**Glycine max GLYMA_03G120900 (NAC-A/B domain-containing protein)**

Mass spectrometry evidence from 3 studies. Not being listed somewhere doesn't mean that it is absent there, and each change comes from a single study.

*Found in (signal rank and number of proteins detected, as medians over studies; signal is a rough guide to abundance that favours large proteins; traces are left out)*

leaf — no. 1000 of 7200 (1 study)
root — no. 1400 of 5500 (1 study)
radicle — no. 1700 of 3100 (1 study)